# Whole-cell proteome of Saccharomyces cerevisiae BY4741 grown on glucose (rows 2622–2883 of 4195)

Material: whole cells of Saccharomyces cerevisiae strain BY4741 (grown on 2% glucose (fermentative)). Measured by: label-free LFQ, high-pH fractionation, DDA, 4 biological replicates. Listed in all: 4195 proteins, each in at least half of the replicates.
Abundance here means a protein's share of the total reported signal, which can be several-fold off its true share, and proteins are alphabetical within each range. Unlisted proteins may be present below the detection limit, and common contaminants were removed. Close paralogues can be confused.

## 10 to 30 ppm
ACF2 (Glucan endo-1,3-beta-D-glucosidase 2) [Q12168]; AIM14 (Probable metalloreductase AIM14) [P53109]; APM4 (AP-2 complex subunit mu) [Q99186]; ARG81 (Arginine metabolism regulation protein II) [P05085]; ARP8 (Actin-like protein ARP8) [Q12386]; ASK10 (Activator of SKN7 protein 10) [P48361]; ATG26 (Sterol 3-beta-glucosyltransferase) [Q06321]; ATG38 (PtdIns3K complex I subunit atg38) [Q05789]; AZF1 (Transcription factor AZF1) [P41696]; BET3 (Trafficking protein particle complex subunit BET3) [P36149]; BNA2 (Indoleamine 2,3-dioxygenase) [P47125]; BUD2 (Inhibitory regulator protein BUD2/CLA2) [P33314]; BUG1 (Binder of USO1 and GRH1 protein 1) [Q12191]; BYE1 (Transcription factor BYE1) [P36106]; CBK1 (Serine/threonine-protein kinase CBK1) [P53894]; CDC24 (Cell division control protein 24) [P11433]; CDC40 (Pre-mRNA-processing factor 17) [P40968]; CDC8 (Thymidylate kinase) [P00572]; CEF1 (Pre-mRNA-splicing factor CEF1) [Q03654]; CHA1 (Catabolic L-serine/threonine dehydratase) [P25379]; CLF1 (Pre-mRNA-splicing factor CLF1) [Q12309]; CMC1 (COX assembly mitochondrial protein) [P36064]; CMC2 (COX assembly mitochondrial protein 2) [Q3E7A4]; COG8 (Conserved oligomeric Golgi complex subunit 8) [Q04632]; CSE2 (Mediator of RNA polymerase II transcription subunit 9) [P33308]; CUE4 (CUE domain-containing protein CUE4) [Q04201]; CWC15 (Pre-mRNA-splicing factor CWC15) [Q03772].
CWP1 (Cell wall protein CWP1) [P28319]; DAM1 (DASH complex subunit DAM1) [P53267]; DAS2 (Putative uridine kinase DAS2) [Q12084]; DBP7 (ATP-dependent RNA helicase DBP7) [P36120]; DCD1 (Deoxycytidylate deaminase) [P06773]; DIA4 (Serine--tRNA ligase, mitochondrial) [P38705]; DIP2 (U3 small nucleolar RNA-associated protein 12) [Q12220]; DML1 (Protein DML1) [Q03652]; DNF1 (Phospholipid-transporting ATPase DNF1) [P32660]; DOS2 (Protein DOS2) [P54858]; DPH2 (2-(3-amino-3-carboxypropyl)histidine synthase subunit 2) [P32461]; DRN1 (CWF19-like protein DRN1) [P53255]; DUS1 (tRNA-dihydrouridine(16/17) synthase [NAD(P)(+)]) [P53759]; EAF5 (Chromatin modification-related protein EAF5) [P39995]; ECM19 (Protein ECM19) [Q06011]; EFM4 (Protein-lysine N-methyltransferase EFM4) [P40516]; EGT2 (Protein EGT2) [P42835]; ENP2 (Ribosome biogenesis protein ENP2) [P48234]; ESC1 (Silent chromatin protein ESC1) [Q03661]; EXO84 (Exocyst complex component EXO84) [P38261]; FAP7 (Adenylate kinase isoenzyme 6 homolog FAP7) [Q12055]; FMT1 (Methionyl-tRNA formyltransferase, mitochondrial) [P32785]; FOX2 (Peroxisomal hydratase-dehydrogenase-epimerase) [Q02207]; GIP2 (GLC7-interacting protein 2) [P40036]; GLN3 (Nitrogen regulatory protein GLN3) [P18494]; GMH1 (Protein GMH1) [P36125]; GPB1 (Guanine nucleotide-binding protein subunit beta 1) [Q08886].
GPB2 (Guanine nucleotide-binding protein subunit beta 2) [P39717]; GPI17 (GPI transamidase component GPI17) [Q04080]; GTR2 (GTP-binding protein GTR2) [P53290]; GYP5 (GTPase-activating protein GYP5) [Q12344]; HMT1 (Protein arginine N-methyltransferase 1) [P38074]; HNT2 (Bis(5'-adenosyl)-triphosphatase) [P49775]; HPM1 (Histidine protein methyltransferase 1) [P40481]; HSK3 (DASH complex subunit HSK3) [P69852]; HST1 (NAD-dependent protein deacetylase HST1) [P53685]; HST2 (NAD-dependent protein deacetylase HST2) [P53686]; HSU1 (Homocysteine/cysteine synthase) [Q12198]; HTL1 (High temperature lethal protein 1) [Q9URQ5]; IDS2 (IME2-dependent-signaling protein) [P46958]; IML1 (Vacuolar membrane-associated protein IML1) [P47170]; IMP3 (U3 small nucleolar ribonucleoprotein protein IMP3) [P32899]; INP54 (Phosphatidylinositol 4,5-bisphosphate 5-phosphatase INP54) [Q08227]; IOC3 (ISWI one complex protein 3) [P43596]; IRC20 (Uncharacterized ATP-dependent helicase IRC20) [Q06554]; IST1 (Vacuolar protein sorting-associated protein IST1) [P53843]; IXR1 (Intrastrand cross-link recognition protein) [P33417]; JJJ1 (J protein JJJ1) [P53863]; KEI1 (Inositol phosphorylceramide synthase regulatory subunit KEI1) [Q06346]; KEL2 (Kelch repeat-containing protein 2) [P50090]; KEX1 (Pheromone-processing carboxypeptidase KEX1) [P09620]; KTI12 (Protein KTI12) [P34253]; KTR6 (Mannosyltransferase KTR6) [P54070]; KTR7 (Probable mannosyltransferase KTR7) [P40504].
LDB19 (Protein LDB19) [Q12502]; LDH1 (Lipid droplet hydrolase 1) [P38139]; LDO45 (Lipid droplet organization protein LDO45) [P40218]; LEA1 (U2 small nuclear ribonucleoprotein A') [Q08963]; LOC1 (60S ribosomal subunit assembly/export protein LOC1) [P43586]; LOT6 (NAD(P)H-dependent FMN reductase LOT6) [Q07923]; LSM8 (LSM2-LSM8 complex subunit LSM8) [P47093]; MCP2 (ABC1 family protein MCP2) [Q06567]; MDS3 (Negative regulator of sporulation MDS3) [P53094]; MED1 (Mediator of RNA polymerase II transcription subunit 1) [Q12321]; MED4 (Mediator of RNA polymerase II transcription subunit 4) [Q12343]; MFT1 (THO complex subunit MFT1) [P33441]; MGR3 (Mitochondrial inner membrane i-AAA protease supercomplex subunit MGR3) [Q04472]; MIT1 (Transcriptional regulator MIT1) [P40002]; MKC7 (Aspartic proteinase MKC7) [P53379]; MLP2 (Protein MLP2) [P40457]; MMT2 (Mitochondrial metal transporter 2) [Q08970]; MNN5 (Alpha-1,2-mannosyltransferase MNN5) [P46982]; MNS1 (Endoplasmic reticulum mannosyl-oligosaccharide 1,2-alpha-mannosidase) [P32906]; MOB1 (DBF2 kinase activator protein MOB1) [P40484]; MOD5 (tRNA dimethylallyltransferase) [P07884]; MON2 (Protein MON2) [P48563]; MOT2 (General negative regulator of transcription subunit 4) [P34909]; MRP21 (Small ribosomal subunit protein bS21m) [P38175]; MRPL38 (Large ribosomal subunit protein uL14m) [P35996]; MSB3 (GTPase-activating protein GYP3) [P48566]; MSE1 (Glutamate--tRNA ligase, mitochondrial) [P48525].
MSN2 (Zinc finger protein MSN2) [P33748]; MSW1 (Tryptophan--tRNA ligase, mitochondrial) [P04803]; MTR2 (mRNA transport regulator MTR2) [P34232]; NAF1 (H/ACA ribonucleoprotein complex non-core subunit NAF1) [P53919]; NBA1 (Protein NBA1) [Q08229]; NBP2 (NAP1-binding protein 2) [Q12163]; NCS2 (Cytoplasmic tRNA 2-thiolation protein 2) [P53923]; NGG1 (SAGA complex subunit NGG1) [P32494]; NGL2 (RNA exonuclease NGL2) [Q03264]; NHA1 (Na(+)/H(+) antiporter) [Q99271]; NHP10 (Non-histone protein 10) [Q03435]; NOC3 (Nucleolar complex-associated protein 3) [Q07896]; NPC2 (Phosphatidylglycerol/phosphatidylinositol transfer protein) [Q12408]; NRK1 (Nicotinamide riboside kinase) [P53915]; NSE5 (Non-structural maintenance of chromosome element 5) [Q03718]; NSG1 (Protein NSG1) [P38837]; OPY1 (Pleckstrin homology domain protein OPY1) [P38271]; OST5 (Dolichyl-diphosphooligosaccharide--protein glycosyltransferase subunit OST5) [Q92316]; PAH1 (Phosphatidic acid phosphohydrolase 1) [P32567]; PAN2 (PAN2-PAN3 deadenylation complex catalytic subunit PAN2) [P53010]; PAP2 (Poly(A) RNA polymerase protein 2) [P53632]; PBN1 (Protein PBN1) [P25580]; PBR1 (Uncharacterized oxidoreductase YNL181W) [P53878]; PDE2 (3',5'-cyclic-nucleotide phosphodiesterase 2) [P06776]; PDH1 (Probable 2-methylcitrate dehydratase) [Q12428]; PDR1 (Transcription factor PDR1) [P12383]; PDS5 (Sister chromatid cohesion protein PDS5) [Q04264].
PEP5 (E3 ubiquitin-protein ligase PEP5) [P12868]; PET127 (Putative mitochondrial translation system component PET127) [P32606]; PEX30 (Peroxisomal membrane protein PEX30) [Q06169]; PEX6 (Peroxisomal ATPase PEX6) [P33760]; PEX7 (Peroxisomal targeting signal 2 receptor) [P39108]; PIB2 (Glutamine sensor PIB2) [P53191]; PIG2 (GSY2-interacting protein PIG2) [P40187]; PIK1 (Phosphatidylinositol 4-kinase PIK1) [P39104]; PKH2 (Serine/threonine-protein kinase PKH2) [Q12236]; PKH3 (Serine/threonine-protein kinase PKH3) [Q03306]; PMT7 (Probable dolichyl-phosphate-mannose--protein mannosyltransferase 7) [Q06644]; POL12 (DNA polymerase alpha subunit B) [P38121]; POL3 (DNA polymerase delta catalytic subunit) [P15436]; POM33 (Pore membrane protein of 33 kDa) [Q12164]; POP1 (Ribonucleases P/MRP protein subunit POP1) [P41812]; PPA2 (Inorganic pyrophosphatase, mitochondrial) [P28239]; PRK1 (Actin-regulating kinase PRK1) [P40494]; PRM4 (Pheromone-regulated membrane protein 4) [Q12498]; PRM8/PRM9 (Pheromone-regulated membrane protein 8) [P53174]; PRY2 (Protein PRY2) [P36110]; PTC1 (Protein phosphatase 2C homolog 1) [P35182]; PUF2 (mRNA-binding protein PUF2) [Q12221]; PUF3 (mRNA-binding protein PUF3) [Q07807]; QDR2 (Quinidine resistance protein 2) [P40474]; RAV2 (Regulator of V-ATPase in vacuolar membrane protein 2) [Q03956]; RCL1 (rRNA processing protein RCL1) [Q08096]; RCR2 (Protein RCR2) [Q03446].
RER1 (Protein RER1) [P25560]; RET1 (DNA-directed RNA polymerase III subunit RPC2) [P22276]; RGD1 (RHO GTPase-activating protein RGD1) [P38339]; RIB2 (Bifunctional protein RIB2) [Q12362]; ROK1 (ATP-dependent RNA helicase ROK1) [P45818]; RPC17 (DNA-directed RNA polymerase III subunit RPC9) [P47076]; RPC53 (DNA-directed RNA polymerase III subunit RPC4) [P25441]; RPL22B (Large ribosomal subunit protein eL22B) [P56628]; RRD2 (Serine/threonine-protein phosphatase 2A activator 2) [Q12461]; RRG9 (Required for respiratory growth protein 9, mitochondrial) [P40156]; RRP7 (Ribosomal RNA-processing protein 7) [P25368]; RSA4 (Ribosome assembly protein 4) [P25382]; RSC30 (Chromatin structure-remodeling complex protein RSC30) [P38781]; RTC5 (Restriction of telomere capping protein 5) [Q12108]; RTR1 (RNA polymerase II subunit B1 CTD phosphatase RTR1) [P40084]; SAC3 (Nuclear mRNA export protein SAC3) [P46674]; SCM4 (Protein SCM4) [P32564]; SCY1 (Protein kinase-like protein SCY1) [P53009]; SEC11 (Signal peptidase complex catalytic subunit SEC11) [P15367]; SFT1 (Protein transport protein SFT1) [P43682]; SGM1 (Protein SGM1) [P47166]; SIF2 (SIR4-interacting protein SIF2) [P38262]; SKG1 (Suppressor of lethality of KEX2 GAS1 double null mutant protein 1) [P36169]; SLK19 (Kinetochore protein SLK19) [Q08581]; SLX8 (E3 ubiquitin-protein ligase complex SLX5-SLX8 subunit SLX8) [P40072]; SMC4 (Structural maintenance of chromosomes protein 4) [Q12267]; SMY2 (Protein SMY2) [P32909].
SNF5 (SWI/SNF chromatin-remodeling complex subunit SNF5) [P18480]; SNU71 (U1 small nuclear ribonucleoprotein component SNU71) [P53207]; SNX41 (Sorting nexin-41) [Q04053]; SOF1 (Protein SOF1) [P33750]; SPC34 (DASH complex subunit SPC34) [P36131]; SPS19 (Peroxisomal 2,4-dienoyl-CoA reductase SPS19 [(3E)-enoyl-CoA-producing]) [P32573]; SPT20 (SAGA complex subunit SPT20) [P50875]; SPT3 (SAGA complex subunit SPT3) [P06844]; SSL1 (General transcription and DNA repair factor IIH subunit SSL1) [Q04673]; SSL2 (General transcription and DNA repair factor IIH helicase/translocase subunit XPB/SSL2) [Q00578]; SST2 (Protein SST2) [P11972]; STE4 (Guanine nucleotide-binding protein subunit beta) [P18851]; STP3 (Zinc finger protein STP3) [Q05937]; SUA5 (Threonylcarbamoyl-AMP synthase) [P32579]; TCD1 (tRNA threonylcarbamoyladenosine dehydratase 1) [P38756]; TDA9 (Probable transcription factor TDA9) [Q04545]; TFC3 (Transcription factor tau 138 kDa subunit) [P34111]; THO2 (THO complex subunit 2) [P53552]; TLG2 (t-SNARE affecting a late Golgi compartment protein 2) [Q08144]; TOA1 (Transcription initiation factor IIA large subunit) [P32773]; TOR2 (Serine/threonine-protein kinase TOR2) [P32600]; TPT1 (tRNA 2'-phosphotransferase) [Q12272]; TRM112 (Multifunctional methyltransferase subunit TRM112) [P53738]; TRS23 (Trafficking protein particle complex subunit 23) [Q03784]; TRS33 (Trafficking protein particle complex subunit 33) [Q99394]; TRZ1 (Ribonuclease Z) [P36159]; TSC13 (Very-long-chain enoyl-CoA reductase) [Q99190].
TUB4 (Tubulin gamma chain) [P53378]; TY1A-MR1/TY1A-BL (Transposon Ty1-MR1 Gag polyprotein) [Q04215]; TY2B-C/TY2B-OR2/TY2B-OR1/… (Transposon Ty2-C Gag-Pol polyprotein) [P25384]; ULS1 (ATP-dependent helicase ULS1) [Q08562]; URH1 (Uridine nucleosidase) [Q04179]; URK1 (Uridine kinase) [P27515]; USA1 (U1 SNP1-associating protein 1) [Q03714]; USB1 (U6 snRNA phosphodiesterase 1) [Q12208]; UTP23 (rRNA-processing protein UTP23) [Q12339]; VFA1 (VPS4-associated protein 1) [P40080]; VMS1 (tRNA endonuclease VMS1) [Q04311]; VNX1 (Low affinity vacuolar monovalent cation/H(+) antiporter) [P42839]; VPH2 (Vacuolar ATPase assembly integral membrane protein VPH2) [P32341]; VPS16 (Vacuolar protein sorting-associated protein 16) [Q03308]; VPS35 (Vacuolar protein sorting-associated protein 35) [P34110]; VPS51 (Vacuolar protein sorting-associated protein 51) [P36116]; WHI4 (Protein WHI4) [Q07655]; YBL086C (Uncharacterized protein YBL086C) [P38177]; YBP1 (YAP1-binding protein 1) [P38315]; YCR061W (Uncharacterized membrane protein YCR061W) [P25639]; YDR109C (D-ribulokinase YDR109C) [Q04585]; YDR415C (Probable aminopeptidase YDR415C) [Q04033]; YEL043W (Uncharacterized protein YEL043W) [P32618]; YGR122W (Uncharacterized protein YGR122W) [P53272]; YHR045W (Putative uncharacterized protein YHR045W) [P38775]; YHR127W (Uncharacterized protein YHR127W) [P38833]; YIL177C/YJL225C/YML133C/… (Y' element ATP-dependent helicase YIL177C) [P40434].
YJL070C (Inactive deaminase YJL070C) [P40361]; YJL132W (Uncharacterized protein YJL132W) [P47014]; YKL023W (Uncharacterized protein YKL023W) [P36103]; YKL050C (Uncharacterized protein YKL050C) [P35736]; YKL063C (Uncharacterized protein YKL063C) [P35725]; YKU70 (ATP-dependent DNA helicase II subunit 1) [P32807]; YKU80 (ATP-dependent DNA helicase II subunit 2) [Q04437]; YLR001C (FAS1 domain-containing protein YLR001C) [Q07895]; YLR149C (Uncharacterized protein YLR149C) [Q99296]; YLR419W (Putative ATP-dependent RNA helicase YLR419W) [Q06698]; YML082W (Putative cystathionine gamma-synthase YML082W) [Q04533]; YMR130W (Uncharacterized protein YMR130W) [Q04223]; YMR262W (Uncharacterized deoxyribonuclease YMR262W) [P38430]; YOL107W (Transmembrane protein 115 homolog) [Q12239]; YPL245W (Uncharacterized protein YPL245W) [Q12179]; YPL281C (ERR2 SGDID:S000006202, Chr XVI from 10870-9557, Genome Release 64-4-1, reverse complement, Verified ORF, Enolase, a phosphopyruvate hydratase); ZDS1 (Protein ZDS1) [P50111]; ZIM17 (Mitochondrial protein import protein ZIM17) [P42844]; ZRT1 (Zinc-regulated transporter 1) [P32804].